At3g50270 – HXXXD-type acyl-transferase family protein in Arabidopsis thaliana [AT3G50270]

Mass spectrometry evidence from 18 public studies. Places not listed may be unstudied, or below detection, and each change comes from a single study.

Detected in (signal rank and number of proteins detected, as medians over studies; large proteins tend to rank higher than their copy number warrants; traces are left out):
* seedling | no. 2400 of 5400 (5 studies, 1600 to 2700)
* leaf | no. 1800 of 3000 (2 studies, 1700 to 1900)
* rosette | no. 2100 of 3800 (3 studies, 1500 to 2100)
* shoot | no. 2500 of 4800 (4 studies, 1600 to 3800)
* whole plant | no. 2800 of 4600 (3 studies, 2600 to 2900)

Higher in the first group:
* 24 h white light vs 0 h (etiolated) [whole seedlings of Arabidopsis thaliana Col-0 grown 3 days in the dark]: 4.5-fold (n=3)
* 48 h white light vs 0 h (etiolated) [whole seedlings of Arabidopsis thaliana Col-0 grown 3 days in the dark]: 8.6-fold (n=3)
* 72 h white light vs 0 h (etiolated) [whole seedlings of Arabidopsis thaliana Col-0 grown 3 days in the dark]: 8.7-fold (n=3)
* 96 h white light vs 0 h (etiolated) [whole seedlings of Arabidopsis thaliana Col-0 grown 3 days in the dark]: 11-fold (n=3)

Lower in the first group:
* pNHP1 line vs wild type [leaves of 28-day-old Arabidopsis thaliana plants]: 2.3-fold (n=3)
* pNHP2 line vs wild type [leaves of 28-day-old Arabidopsis thaliana plants]: 8-fold (n=3)
* gnat7 knockout vs wild type [rosette leaves of 7-week-old Arabidopsis thaliana Col-0 plants grown in short days]: 1.8-fold (n=4)
* proUBQ10::sfGFP-MfnG (OMY-producing) vs wild type [shoots of 14-day-old Arabidopsis thaliana seedlings grown on MS Gelzan plates]: 1.7-fold (n=3)
* carbon starvation vs control with carbon [Arabidopsis thaliana Col-0 plants]: 1.8-fold (n=4)
* nitrogen starvation vs control with nitrogen [Arabidopsis thaliana Col-0 plants]: 3-fold (n=4)
* nitrogen starvation vs control with nitrogen, in atg8 nine-gene mutant [Arabidopsis thaliana plants]: 2-fold (n=4)